## ACAD9 – Acyl-CoA dehydrogenase family member 9 in Chlorocebus sabaeus

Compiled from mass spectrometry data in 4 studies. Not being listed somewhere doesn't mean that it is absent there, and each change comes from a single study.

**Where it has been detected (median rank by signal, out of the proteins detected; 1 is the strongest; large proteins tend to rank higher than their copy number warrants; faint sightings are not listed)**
- Vero E6 cells: rank 1700 of 5100 (2 studies, 1300 to 2200)
- Vero E6 cells (Chlorocebus sabaeus with Severe acute respiratory syndrome coronavirus 2): rank 1800 of 4400 (3 studies, 1200 to 2300)
- COS-7 cells: rank 2400 of 7900 (1 study)